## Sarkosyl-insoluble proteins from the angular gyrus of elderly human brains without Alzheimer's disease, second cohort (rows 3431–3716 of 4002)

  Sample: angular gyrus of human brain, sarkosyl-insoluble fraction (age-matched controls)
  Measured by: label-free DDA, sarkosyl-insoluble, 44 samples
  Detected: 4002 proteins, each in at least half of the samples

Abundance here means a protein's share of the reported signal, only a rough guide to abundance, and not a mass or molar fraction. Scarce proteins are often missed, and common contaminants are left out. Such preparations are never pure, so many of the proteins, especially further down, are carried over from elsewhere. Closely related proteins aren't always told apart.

Rank,Gene name,Accession,Name,Share (ppm),Found in,Usual location
3431,LRRC17,Q8N6Y2,Leucine-rich repeat-containing protein 17,11,29/44,secreted and extracellular space
3432,PIEZO1,Q92508,Piezo-type mechanosensitive ion channel component 1,10,35/44,endoplasmic reticulum and cell membrane
3433,MUSK,O15146,"Muscle, skeletal receptor tyrosine-protein kinase",10,23/44,postsynaptic cell membrane
3434,TUT4,Q5TAX3,Terminal uridylyltransferase 4,10,32/44,nucleus and cytoplasm
3435,TANGO2,Q6ICL3,Transport and Golgi organization protein 2 homolog,10,38/44,cytoplasm and mitochondrion
3436,GPR179,Q6PRD1,Probable G-protein coupled receptor 179,10,28/44,cell membrane and postsynaptic cell membrane
3437,PTPRB,P23467,Receptor-type tyrosine-protein phosphatase beta,10,29/44,membrane
3438,PCK2,Q16822,"Phosphoenolpyruvate carboxykinase [GTP], mitochondrial",10,28/44,mitochondrion
3439,C8orf34,Q49A92,Uncharacterized protein C8orf34,10,39/44,
3440,TJP1,Q07157,Tight junction protein 1,10,38/44,cell membrane and cell junction
3441,HEATR1,Q9H583,HEAT repeat-containing protein 1,10,34/44,nucleus and nucleolus
3442,ANKRD35,Q8N283,Ankyrin repeat domain-containing protein 35,10,29/44,
3443,MASP1,P48740,Mannan-binding lectin serine protease 1,10,33/44,secreted
3444,THEMIS,Q8N1K5,Protein THEMIS,10,29/44,cytoplasm and nucleus
3445,ST3GAL5,Q9UNP4,"Lactosylceramide alpha-2,3-sialyltransferase",10,27/44,Golgi
3446,PLIN2,Q99541,Perilipin-2,10,24/44,membrane and lipid droplet
3447,CBR4,Q8N4T8,3-oxoacyl-[acyl-carrier-protein] reductase,10,36/44,mitochondrion
3448,ELAVL2,Q12926,ELAV-like protein 2,10,32/44,
3449,RAB33B,Q9H082,Ras-related protein Rab-33B,10,32/44,Golgi and preautophagosomal structure membrane
3450,NHSL3,Q9P206,NHS-like protein 3,10,26/44,
3451,SH3TC1,Q8TE82,SH3 domain and tetratricopeptide repeat-containing protein 1,10,41/44,
3452,USP37,Q86T82,Ubiquitin carboxyl-terminal hydrolase 37,10,41/44,nucleus and chromosome
3453,PCDH7,O60245,Protocadherin-7,10,40/44,cell membrane
3454,TRIM50,Q86XT4,E3 ubiquitin-protein ligase TRIM50,10,27/44,cytoplasm
3455,SCRIB,Q14160,Protein scribble homolog,10,31/44,cell membrane and cell junction
3456,SLC1A4,P43007,Neutral amino acid transporter A,10,35/44,membrane and melanosome
3457,ABHD15,Q6UXT9,Protein ABHD15,10,22/44,secreted
3458,USH1G,Q495M9,pre-mRNA splicing regulator USH1G,10,33/44,cytoplasm and cytosol
3459,RNF25,Q96BH1,E3 ubiquitin-protein ligase RNF25,10,27/44,cytoplasm
3460,IVL,P07476,Involucrin,10,25/44,cytoplasm
3461,INSR,P06213,Insulin receptor,10,38/44,cell membrane and late endosome
3462,IGHV3-38-3,P0DTE1,Probable non-functional immunoglobulin heavy variable 3-38-3,10,28/44,secreted and cell membrane
3463,UBE2D1,P51668,Ubiquitin-conjugating enzyme E2 D1,9.9,36/44,cytoplasm
3464,UNC80,Q8N2C7,Protein unc-80 homolog,9.9,30/44,cell membrane
3465,ITPA,Q9BY32,Inosine triphosphate pyrophosphatase,9.9,23/44,cytoplasm
3466,CACNA1G,O43497,Voltage-dependent T-type calcium channel subunit alpha-1G,9.8,24/44,cell membrane and cytoplasm
3467,IPO8,O15397,Importin-8,9.8,31/44,cytoplasm and nucleus
3468,GCC2,Q8IWJ2,GRIP and coiled-coil domain-containing protein 2,9.8,38/44,cytoplasm and Golgi
3469,JAM2,P57087,Junctional adhesion molecule B,9.8,34/44,cell membrane and cell junction
3470,CSDE1,O75534,Cold shock domain-containing protein E1,9.8,30/44,cytoplasm and stress granule
3471,PBLD,P30039,Phenazine biosynthesis-like domain-containing protein,9.8,39/44,
3472,BRDT,Q58F21,Bromodomain testis-specific protein,9.8,33/44,nucleus
3473,NAP1L3,Q99457,Nucleosome assembly protein 1-like 3,9.7,28/44,nucleus
3474,ZNF318,Q5VUA4,Zinc finger protein 318,9.7,33/44,nucleus
3475,ST3GAL6,Q9Y274,"Type 2 lactosamine alpha-2,3-sialyltransferase",9.7,32/44,Golgi
3476,RPA2,P15927,Replication protein A 32 kDa subunit,9.7,33/44,nucleus and pml body
3477,PPP1R12A,O14974,Protein phosphatase 1 regulatory subunit 12A,9.7,35/44,cytoplasm and cytoskeleton
3478,BMPR2,Q13873,Bone morphogenetic protein receptor type-2,9.6,32/44,cell membrane
3479,IFITM1,P13164,Interferon-induced transmembrane protein 1,9.6,34/44,cell membrane and lysosome
3480,PCDH11X,Q9BZA7,Protocadherin-11 X-linked,9.6,29/44,cell membrane
3481,FMOD,Q06828,Fibromodulin,9.6,42/44,secreted and extracellular space
3482,FEN1,P39748,Flap endonuclease 1,9.5,29/44,nucleus and nucleolus
3483,PADI4,Q9UM07,Protein-arginine deiminase type-4,9.5,32/44,cytoplasm and nucleus
3484,IGLV4-69,A0A075B6H9,Immunoglobulin lambda variable 4-69,9.4,36/44,secreted and cell membrane
3485,RBM25,P49756,RNA-binding protein 25,9.4,28/44,nucleus and cytoplasm
3486,TRIM58,Q8NG06,E3 ubiquitin-protein ligase TRIM58,9.4,33/44,
3487,PSME3,P61289,Proteasome activator complex subunit 3,9.4,29/44,nucleus and cytoplasm
3488,FKBP8,Q14318,Peptidyl-prolyl cis-trans isomerase FKBP8,9.4,22/44,mitochondrion
3489,CDADC1,Q9BWV3,Cytidine and dCMP deaminase domain-containing protein 1,9.4,34/44,cytoplasm and nucleus
3490,HMGN4,O00479,High mobility group nucleosome-binding domain-containing protein 4,9.4,36/44,nucleus
3491,ASMTL,O95671,Probable bifunctional dTTP/UTP pyrophosphatase/methyltransferase protein,9.4,31/44,
3492,KIF14,Q15058,Kinesin-like protein KIF14,9.4,22/44,nucleus and cytoplasm
3493,TDRD1,Q9BXT4,Tudor domain-containing protein 1,9.3,28/44,cytoplasm
3494,CAMK4,Q16566,Calcium/calmodulin-dependent protein kinase type IV,9.3,31/44,cytoplasm and nucleus
3495,IGHV5-51,A0A0C4DH38,Immunoglobulin heavy variable 5-51,9.3,27/44,secreted and cell membrane
3496,RETN,Q9HD89,Resistin,9.3,39/44,secreted
3497,ASXL1,Q8IXJ9,Polycomb group protein ASXL1,9.3,23/44,nucleus
3498,IGKV1-39,P01597,Immunoglobulin kappa variable 1-39,9.3,34/44,secreted and cell membrane
3499,NTNG1,Q9Y2I2,Netrin-G1,9.2,37/44,cell membrane
3500,MAPK8IP3,Q9UPT6,C-Jun-amino-terminal kinase-interacting protein 3,9.2,32/44,cytoplasm and Golgi
3501,COL26A1,Q96A83,Collagen alpha-1(XXVI) chain,9.2,35/44,secreted and extracellular space
3502,UTP11,Q9Y3A2,Probable U3 small nucleolar RNA-associated protein 11,9.2,37/44,nucleus and nucleolus
3503,DENND4C,Q5VZ89,DENN domain-containing protein 4C,9.1,24/44,cytoplasmic vesicle membrane and cell membrane
3504,NOL3,O60936,Nucleolar protein 3,9.1,26/44,nucleus and nucleolus
3505,RAB9B,Q9NP90,Ras-related protein Rab-9B,9.1,37/44,cell membrane and cytoplasmic vesicle
3506,IGHV4-4,A0A075B6R2,Immunoglobulin heavy variable 4-4,9.1,35/44,secreted and cell membrane
3507,CCDC51,Q96ER9,Mitochondrial potassium channel,9.1,31/44,mitochondrion
3508,FCSK,Q8N0W3,L-fucose kinase,9,34/44,
3509,CCDC152,Q4G0S7,Coiled-coil domain-containing protein 152,9,36/44,
3510,NUP205,Q92621,Nuclear pore complex protein Nup205,9,30/44,nucleus and nuclear pore complex
3511,CCDC120,Q96HB5,Coiled-coil domain-containing protein 120,9,25/44,cytoplasm and cytoskeleton
3512,CEP170B,Q9Y4F5,Centrosomal protein of 170 kDa protein B,9,38/44,cytoplasm and cytoskeleton
3513,LPL,P06858,Lipoprotein lipase,8.9,30/44,cell membrane and secreted
3514,HNRNPH1,P31943,Heterogeneous nuclear ribonucleoprotein H,8.9,30/44,nucleus and nucleoplasm
3515,REXO4,Q9GZR2,RNA exonuclease 4,8.9,28/44,nucleus and nucleolus
3516,MYBPC2,Q14324,"Myosin-binding protein C, fast-type",8.9,30/44,
3517,AGTPBP1,Q9UPW5,Cytosolic carboxypeptidase 1,8.9,38/44,cytoplasm and cytosol
3518,SAR1A,Q9NR31,Small COPII coat GTPase SAR1A,8.9,32/44,endoplasmic reticulum and Golgi
3519,NRAS,P01111,GTPase NRas,8.9,30/44,cell membrane and Golgi
3520,RHOJ,Q9H4E5,Rho-related GTP-binding protein RhoJ,8.9,38/44,cell membrane
3521,CACNA1C,Q13936,Voltage-dependent L-type calcium channel subunit alpha-1C,8.8,29/44,cell membrane and sarcolemma
3522,CIAO3,Q9H6Q4,Cytosolic iron-sulfur assembly component 3,8.8,34/44,
3523,SLC12A2,P55011,Solute carrier family 12 member 2,8.8,39/44,basolateral cell membrane
3524,ARHGAP39,Q9C0H5,Rho GTPase-activating protein 39,8.8,42/44,nucleus
3525,EPX,P11678,Eosinophil peroxidase,8.8,28/44,cytoplasmic granule
3526,INPP5F,Q9Y2H2,Phosphatidylinositide phosphatase SAC2,8.8,31/44,membrane and clathrin-coated pit
3527,TMEM212,A6NML5,Transmembrane protein 212,8.8,27/44,membrane
3528,RPS28,P62857,Small ribosomal subunit protein eS28,8.8,32/44,cytoplasm and cytosol
3529,TTK,P33981,Dual specificity protein kinase TTK,8.8,22/44,
3530,CDC42BPG,Q6DT37,Serine/threonine-protein kinase MRCK gamma,8.8,34/44,cytoplasm
3531,SF3B2,Q13435,Splicing factor 3B subunit 2,8.8,38/44,nucleus
3532,DHX36,Q9H2U1,ATP-dependent DNA/RNA helicase DHX36,8.8,32/44,nucleus and cytoplasm
3533,ANKHD1,Q8IWZ3,Ankyrin repeat and KH domain-containing protein 1,8.8,24/44,cytoplasm
3534,HIKESHI,Q53FT3,Protein Hikeshi,8.7,31/44,cytoplasm and cytosol
3535,DNAH12,Q6ZR08,Dynein axonemal heavy chain 12,8.7,37/44,cytoplasm and cytoskeleton
3536,FAM53A,Q6NSI3,Protein FAM53A,8.7,27/44,nucleus
3537,APOA4,P06727,Apolipoprotein A-IV,8.7,32/44,secreted
3538,KPNA3,O00505,Importin subunit alpha-4,8.7,28/44,cytoplasm and nucleus
3539,WIPF3,A6NGB9,WAS/WASL-interacting protein family member 3,8.6,39/44,cytoplasm
3540,SECISBP2,Q96T21,Selenocysteine insertion sequence-binding protein 2,8.6,23/44,nucleus and mitochondrion
3541,HOOK2,Q96ED9,Protein Hook homolog 2,8.6,25/44,cytoplasm and cytoskeleton
3542,ADGRA2,Q96PE1,Adhesion G protein-coupled receptor A2,8.6,37/44,cell membrane and cell projection
3543,U2SURP,O15042,U2 snRNP-associated SURP motif-containing protein,8.6,27/44,nucleus
3544,SRC,P12931,Proto-oncogene tyrosine-protein kinase Src,8.6,26/44,cell membrane and mitochondrion
3545,RAP1GAP2,Q684P5,Rap1 GTPase-activating protein 2,8.6,28/44,cytoplasm and perinuclear region
3546,HNRNPA0,Q13151,Heterogeneous nuclear ribonucleoprotein A0,8.6,30/44,nucleus
3547,LAMA3,Q16787,Laminin subunit alpha-3,8.6,35/44,secreted and extracellular space
3548,CNGA2,Q16280,Cyclic nucleotide-gated channel alpha-2,8.6,28/44,cell projection and cilium membrane
3549,ASMT,P46597,Acetylserotonin O-methyltransferase,8.5,38/44,
3550,EDIL3,O43854,EGF-like repeat and discoidin I-like domain-containing protein 3,8.5,32/44,secreted
3551,SCARA5,Q6ZMJ2,Scavenger receptor class A member 5,8.5,36/44,cell membrane
3552,GRPEL1,Q9HAV7,"GrpE protein homolog 1, mitochondrial",8.5,28/44,mitochondrion
3553,ZNF282,Q9UDV7,Zinc finger protein 282,8.4,33/44,nucleus
3554,ACAD10,Q6JQN1,Acyl-CoA dehydrogenase family member 10,8.4,22/44,
3555,PCNP,Q8WW12,PEST proteolytic signal-containing nuclear protein,8.4,39/44,nucleus
3556,TNK2,Q07912,Activated CDC42 kinase 1,8.3,38/44,cell membrane and nucleus
3557,PTPRA,P18433,Receptor-type tyrosine-protein phosphatase alpha,8.3,33/44,cell membrane and cell junction
3558,CCDC175,P0C221,Coiled-coil domain-containing protein 175,8.2,30/44,
3559,POR,P16435,NADPH--cytochrome P450 reductase,8.2,32/44,endoplasmic reticulum
3560,NPC1,O15118,NPC intracellular cholesterol transporter 1,8.2,39/44,late endosome membrane and lysosome
3561,COPB1,P53618,Coatomer subunit beta,8.2,34/44,cytoplasm and Golgi
3562,AKT3,Q9Y243,RAC-gamma serine/threonine-protein kinase,8.2,28/44,nucleus and cytoplasm
3563,COL10A1,Q03692,Collagen alpha-1(X) chain,8.2,29/44,secreted and extracellular space
3564,SCUBE1,Q8IWY4,"Signal peptide, CUB and EGF-like domain-containing protein 1",8.1,26/44,secreted and cell membrane
3565,FAM50B,Q9Y247,Protein FAM50B,8.1,27/44,
3566,SSC5D,A1L4H1,Soluble scavenger receptor cysteine-rich domain-containing protein SSC5D,8.1,29/44,secreted and cytoplasm
3567,PRPF31,Q8WWY3,U4/U6 small nuclear ribonucleoprotein Prp31,8,39/44,nucleus and cajal body
3568,RUSC2,Q8N2Y8,AP-4 complex accessory subunit RUSC2,8,33/44,cytoplasm and cytosol
3569,FANCA,O15360,Fanconi anemia group A protein,8,32/44,nucleus and cytoplasm
3570,BLTP2,Q14667,Bridge-like lipid transfer protein family member 2,7.9,32/44,cell membrane and endoplasmic reticulum
3571,BUD13,Q9BRD0,BUD13 homolog,7.9,31/44,nucleus
3572,RBMXL3,Q8N7X1,"RNA-binding motif protein, X-linked-like-3",7.8,27/44,
3573,ZNF469,Q96JG9,Zinc finger protein 469,7.8,26/44,nucleus
3574,MGA,Q8IWI9,MAX gene-associated protein,7.8,31/44,nucleus
3575,WAPL,Q7Z5K2,Wings apart-like protein homolog,7.8,23/44,nucleus and chromosome
3576,CALU,O43852,Calumenin,7.8,36/44,endoplasmic reticulum and Golgi
3577,SYT5,O00445,Synaptotagmin-5,7.8,32/44,cytoplasmic vesicle and secretory vesicle
3578,COL21A1,Q96P44,Collagen alpha-1(XXI) chain,7.8,34/44,secreted and extracellular space
3579,CABLES2,Q9BTV7,CDK5 and ABL1 enzyme substrate 2,7.7,25/44,
3580,CLASRP,Q8N2M8,CLK4-associating serine/arginine rich protein,7.7,27/44,nucleus
3581,EPHB1,P54762,Ephrin type-B receptor 1,7.7,23/44,cell membrane and early endosome membrane
3582,DAPP1,Q9UN19,Dual adapter for phosphotyrosine and 3-phosphotyrosine and 3-phosphoinositide,7.7,36/44,cytoplasm and membrane
3583,MDH1B,Q5I0G3,Putative malate dehydrogenase 1B,7.7,23/44,
3584,SNRK,Q9NRH2,SNF-related serine/threonine-protein kinase,7.7,22/44,nucleus
3585,MYO5C,Q9NQX4,Unconventional myosin-Vc,7.7,43/44,
3586,TMTC2,Q8N394,Protein O-mannosyl-transferase TMTC2,7.7,31/44,membrane and endoplasmic reticulum
3587,VCPIP1,Q96JH7,Deubiquitinating protein VCPIP1,7.7,31/44,nucleus and cytoplasm
3588,ITGAM,P11215,Integrin alpha-M,7.7,36/44,cell membrane and membrane raft
3589,USP24,Q9UPU5,Ubiquitin carboxyl-terminal hydrolase 24,7.7,41/44,
3590,TTC17,Q96AE7,Tetratricopeptide repeat protein 17,7.6,30/44,cytoplasm and cell membrane
3591,AKAP13,Q12802,A-kinase anchor protein 13,7.6,25/44,cytoplasm and cytosol
3592,IRX4,P78413,Iroquois-class homeodomain protein IRX-4,7.6,25/44,nucleus
3593,CNNM2,Q9H8M5,Metal transporter CNNM2,7.6,33/44,cell membrane
3594,RFTN1,Q14699,Raftlin,7.6,22/44,cell membrane and cytoplasm
3595,MYO1E,Q12965,Unconventional myosin-Ie,7.6,28/44,cytoplasm and cytoskeleton
3596,ELANE,P08246,Neutrophil elastase,7.5,28/44,cytoplasmic vesicle and phagosome
3597,PHKA2,P46019,"Phosphorylase b kinase regulatory subunit alpha, liver isoform",7.5,31/44,cell membrane
3598,FAM3C,Q92520,Protein FAM3C,7.5,35/44,secreted and cytoplasmic vesicle
3599,TMEM131,Q92545,Transmembrane protein 131,7.5,41/44,membrane
3600,PDZD2,O15018,PDZ domain-containing protein 2,7.5,34/44,nucleus and cytoplasm
3601,ST18,O60284,Suppression of tumorigenicity 18 protein,7.5,25/44,nucleus
3602,WIPI2,Q9Y4P8,WD repeat domain phosphoinositide-interacting protein 2,7.5,34/44,preautophagosomal structure membrane
3603,UBE3C,Q15386,Ubiquitin-protein ligase E3C,7.5,35/44,
3604,PDLIM4,P50479,PDZ and LIM domain protein 4,7.5,36/44,cytoplasm and cytoskeleton
3605,PANK2,Q9BZ23,"Pantothenate kinase 2, mitochondrial",7.4,37/44,mitochondrion and nucleus
3606,BMPR1B,O00238,Bone morphogenetic protein receptor type-1B,7.4,26/44,cell membrane
3607,PRB1,P04280,Basic salivary proline-rich protein 1,7.4,25/44,secreted
3608,UBAP2L,Q14157,Ubiquitin-associated protein 2-like,7.4,30/44,nucleus and chromosome
3609,BCKDHA,P12694,"2-oxoisovalerate dehydrogenase subunit alpha, mitochondrial",7.4,29/44,mitochondrion
3610,BCR,P11274,Breakpoint cluster region protein,7.4,38/44,postsynaptic density and cell projection
3611,DSG2,Q14126,Desmoglein-2,7.4,22/44,cell membrane and cell junction
3612,RBMXL1,Q96E39,"RNA binding motif protein, X-linked-like-1",7.4,28/44,nucleus
3613,CGNL1,Q0VF96,Cingulin-like protein 1,7.4,32/44,cell junction and tight junction
3614,CC2D1B,Q5T0F9,Coiled-coil and C2 domain-containing protein 1B,7.3,30/44,nucleus
3615,RPS15,P62841,Small ribosomal subunit protein uS19,7.3,39/44,cytoplasm
3616,DPY19L3,Q6ZPD9,Protein C-mannosyl-transferase DPY19L3,7.3,32/44,endoplasmic reticulum
3617,SMC2,O95347,Structural maintenance of chromosomes protein 2,7.3,27/44,nucleus and cytoplasm
3618,RRAGC,Q9HB90,Ras-related GTP-binding protein C,7.3,37/44,cytoplasm and nucleus
3619,STK24,Q9Y6E0,Serine/threonine-protein kinase 24,7.3,30/44,cytoplasm and nucleus
3620,PGRMC1,O00264,Membrane-associated progesterone receptor component 1,7.3,28/44,microsome membrane and smooth endoplasmic reticulum membrane
3621,DGKI,O75912,Diacylglycerol kinase iota,7.3,22/44,cell projection and axon
3622,AVL9,Q8NBF6,Late secretory pathway protein AVL9 homolog,7.3,27/44,recycling endosome and membrane
3623,ATG2A,Q2TAZ0,Autophagy-related protein 2 homolog A,7.3,40/44,preautophagosomal structure membrane and lipid droplet
3624,RGS7,P49802,Regulator of G-protein signaling 7,7.3,31/44,cytoplasm and cytosol
3625,PKIA,P61925,cAMP-dependent protein kinase inhibitor alpha,7.3,29/44,
3626,MTRF1,O75570,"Peptide chain release factor 1, mitochondrial",7.3,33/44,mitochondrion
3627,RAB19,A4D1S5,Ras-related protein Rab-19,7.3,35/44,cell membrane
3628,SPEN,Q96T58,Msx2-interacting protein,7.3,43/44,nucleus
3629,DNAH9,Q9NYC9,Dynein axonemal heavy chain 9,7.2,32/44,cytoplasm and cytoskeleton
3630,IGLV9-49,A0A0B4J1Y8,Immunoglobulin lambda variable 9-49,7.2,30/44,secreted and cell membrane
3631,ABCA13,Q86UQ4,ATP-binding cassette sub-family A member 13,7.2,35/44,cytoplasmic vesicle membrane
3632,HDAC6,Q9UBN7,Protein deacetylase HDAC6,7.2,25/44,cytoplasm and cytoskeleton
3633,KNOP1,Q1ED39,Lysine-rich nucleolar protein 1,7.2,24/44,nucleus and nucleolus
3634,TDRD3,Q9H7E2,Tudor domain-containing protein 3,7.2,26/44,cytoplasm and nucleus
3635,GABRG2,P18507,Gamma-aminobutyric acid receptor subunit gamma-2,7.2,32/44,postsynaptic cell membrane and cell membrane
3636,DGUOK,Q16854,"Deoxyguanosine kinase, mitochondrial",7.2,37/44,mitochondrion
3637,AHCTF1,Q8WYP5,Protein ELYS,7.2,33/44,cytoplasm and nucleus
3638,TACO1,Q9BSH4,Translational activator of cytochrome c oxidase 1,7.2,24/44,mitochondrion
3639,COL9A1,P20849,Collagen alpha-1(IX) chain,7.1,25/44,secreted and extracellular space
3640,PARP15,Q460N3,Protein mono-ADP-ribosyltransferase PARP15,7.1,37/44,nucleus
3641,IGHV3-43D,P0DP04,Immunoglobulin heavy variable 3-43D,7.1,36/44,secreted and cell membrane
3642,BMP4,P12644,Bone morphogenetic protein 4,7.1,33/44,secreted and extracellular space
3643,ANP32E,Q9BTT0,Acidic leucine-rich nuclear phosphoprotein 32 family member E,7.1,34/44,cytoplasm and nucleus
3644,CACNA1A,O00555,Voltage-dependent P/Q-type calcium channel subunit alpha-1A,7.1,23/44,cell membrane
3645,IGHV3-13,P01766,Immunoglobulin heavy variable 3-13,7,23/44,secreted and cell membrane
3646,SELENOH,Q8IZQ5,Selenoprotein H,7,34/44,
3647,MCL1,Q07820,Induced myeloid leukemia cell differentiation protein Mcl-1,7,30/44,membrane and cytoplasm
3648,NT5DC2,Q9H857,5'-nucleotidase domain-containing protein 2,7,26/44,cytoplasm
3649,GTF3C2,Q8WUA4,General transcription factor 3C polypeptide 2,7,29/44,nucleus
3650,PPP2R5A,Q15172,Serine/threonine-protein phosphatase 2A 56 kDa regulatory subunit alpha isoform,7,29/44,cytoplasm and nucleus
3651,HLA-DRA,P01903,"HLA class II histocompatibility antigen, DR alpha chain",6.9,34/44,cell membrane and endoplasmic reticulum
3652,SYCE1L,A8MT33,Synaptonemal complex central element protein 1-like,6.9,34/44,
3653,DCLK3,Q9C098,Serine/threonine-protein kinase DCLK3,6.9,39/44,cytoplasm and nucleus
3654,CILK1,Q9UPZ9,Serine/threonine-protein kinase ICK,6.9,33/44,nucleus and cytoplasm
3655,UQCRQ,O14949,Cytochrome b-c1 complex subunit 8,6.9,26/44,mitochondrion
3656,CAV2,P51636,Caveolin-2,6.9,37/44,nucleus and cytoplasm
3657,ZNF219,Q9P2Y4,Zinc finger protein 219,6.9,31/44,nucleus
3658,AP4E1,Q9UPM8,AP-4 complex subunit epsilon-1,6.9,25/44,Golgi
3659,MPP2,Q14168,MAGUK p55 subfamily member 2,6.9,26/44,cytoplasm and cytoskeleton
3660,EIF4G2,P78344,Eukaryotic translation initiation factor 4 gamma 2,6.9,26/44,
3661,STAG1,Q8WVM7,Cohesin subunit SA-1,6.8,31/44,nucleus and chromosome
3662,PPM1G,O15355,Protein phosphatase 1G,6.8,40/44,cytoplasm and membrane
3663,ATP13A5,Q4VNC0,Probable cation-transporting ATPase 13A5,6.8,26/44,membrane
3664,CD99,P14209,CD99 antigen,6.8,30/44,membrane
3665,REPS2,Q8NFH8,RalBP1-associated Eps domain-containing protein 2,6.8,30/44,cytoplasm
3666,CAMK1D,Q8IU85,Calcium/calmodulin-dependent protein kinase type 1D,6.7,39/44,cytoplasm and nucleus
3667,PTPN13,Q12923,Tyrosine-protein phosphatase non-receptor type 13,6.7,37/44,cytoplasm and cytoskeleton
3668,CLEC14A,Q86T13,C-type lectin domain family 14 member A,6.7,43/44,membrane
3669,GOLGA1,Q92805,Golgin subfamily A member 1,6.7,37/44,Golgi and cytoplasmic vesicle
3670,ABCA10,Q8WWZ4,ATP-binding cassette sub-family A member 10,6.6,38/44,membrane
3671,BFSP1,Q12934,Filensin,6.6,34/44,cell membrane and cytoplasm
3672,PRRT3,Q5FWE3,Proline-rich transmembrane protein 3,6.6,31/44,membrane
3673,SCYL1,Q96KG9,N-terminal kinase-like protein,6.6,29/44,cytoplasm and cytoskeleton
3674,KDM5B,Q9UGL1,Lysine-specific demethylase 5B,6.6,26/44,nucleus
3675,NUDCD2,Q8WVJ2,NudC domain-containing protein 2,6.6,29/44,chromosome and centromere
3676,CLEC16A,Q2KHT3,Protein CLEC16A,6.6,36/44,endosome membrane and lysosome
3677,SLC30A3,Q99726,Probable proton-coupled zinc antiporter SLC30A3,6.6,23/44,cytoplasmic vesicle and secretory vesicle
3678,ATP5MK,Q96IX5,"ATP synthase F(0) complex subunit k, mitochondrial",6.5,27/44,mitochondrion
3679,AK4,P27144,"Adenylate kinase 4, mitochondrial",6.5,29/44,mitochondrion
3680,KCNQ4,P56696,Potassium voltage-gated channel subfamily KQT member 4,6.5,22/44,basal cell membrane
3681,UNC13D,Q70J99,Protein unc-13 homolog D,6.5,29/44,cytoplasm and membrane
3682,TUBB8B,A6NNZ2,Tubulin beta 8B,6.5,25/44,cytoplasm and cytoskeleton
3683,MCM9,Q9NXL9,DNA helicase MCM9,6.4,36/44,nucleus and chromosome
3684,IGHV3-73,A0A0B4J1V6,Immunoglobulin heavy variable 3-73,6.4,25/44,secreted and cell membrane
3685,ZFYVE26,Q68DK2,Zinc finger FYVE domain-containing protein 26,6.4,23/44,cytoplasm and cytoskeleton
3686,ICE1,Q9Y2F5,Little elongation complex subunit 1,6.4,31/44,nucleus and cajal body
3687,ANKRD12,Q6UB98,Ankyrin repeat domain-containing protein 12,6.4,28/44,nucleus
3688,PARVB,Q9HBI1,Beta-parvin,6.4,34/44,cell junction and focal adhesion
3689,NDE1,Q9NXR1,Nuclear distribution protein nudE homolog 1,6.4,24/44,cytoplasm and cytoskeleton
3690,MAPK10,P53779,Mitogen-activated protein kinase 10,6.3,31/44,cytoplasm and membrane
3691,HACD3,Q9P035,Very-long-chain (3R)-3-hydroxyacyl-CoA dehydratase 3,6.3,24/44,endoplasmic reticulum
3692,SIGLEC14,Q08ET2,Sialic acid-binding Ig-like lectin 14,6.3,32/44,cell membrane
3693,LRBA,P50851,Lipopolysaccharide-responsive and beige-like anchor protein,6.3,31/44,cell membrane and endoplasmic reticulum
3694,ABLIM1,O14639,Actin-binding LIM protein 1,6.3,27/44,cytoplasm and cytoskeleton
3695,PTN,P21246,Pleiotrophin,6.2,41/44,secreted
3696,CNPY2,Q9Y2B0,Protein canopy homolog 2,6.2,32/44,endoplasmic reticulum
3697,PIWIL2,Q8TC59,Piwi-like protein 2,6.2,31/44,cytoplasm
3698,FKBP5,Q13451,Peptidyl-prolyl cis-trans isomerase FKBP5,6.2,30/44,cytoplasm and nucleus
3699,CLPTM1,O96005,Putative lipid scramblase CLPTM1,6.2,34/44,membrane
3700,MAGEF1,Q9HAY2,Melanoma-associated antigen F1,6.2,37/44,
3701,CA3,P07451,Carbonic anhydrase 3,6.2,29/44,cytoplasm
3702,GRM6,O15303,Metabotropic glutamate receptor 6,6.2,26/44,cell membrane and endoplasmic reticulum
3703,HECTD4,Q9Y4D8,Probable E3 ubiquitin-protein ligase HECTD4,6.2,35/44,membrane
3704,BEND7,Q8N7W2,BEN domain-containing protein 7,6.1,28/44,
3705,GSTK1,Q9Y2Q3,Glutathione S-transferase kappa 1,6.1,26/44,peroxisome
3706,TIAM2,Q8IVF5,Rho guanine nucleotide exchange factor TIAM2,6.1,29/44,cytoplasm and cell projection
3707,HOXD4,P09016,Homeobox protein Hox-D4,6,35/44,nucleus
3708,SLC6A7,Q99884,Sodium-dependent proline transporter,6,35/44,synaptic cell membrane
3709,STRN,O43815,Striatin,6,29/44,cytoplasm and membrane
3710,GULP1,Q9UBP9,PTB domain-containing engulfment adapter protein 1,6,25/44,cytoplasm
3711,BRAF,P15056,Serine/threonine-protein kinase B-raf,6,30/44,nucleus and cytoplasm
3712,CMC1,Q7Z7K0,COX assembly mitochondrial protein homolog,5.9,23/44,mitochondrion
3713,C6orf132,Q5T0Z8,Uncharacterized protein C6orf132,5.9,33/44,
3714,SLX9,Q9NSI2,Ribosome biogenesis protein SLX9 homolog,5.9,30/44,nucleus and nucleolus
3715,BANF1,O75531,Barrier-to-autointegration factor,5.9,32/44,nucleus and chromosome
3716,ADAR,P55265,Double-stranded RNA-specific adenosine deaminase,5.9,22/44,cytoplasm and nucleus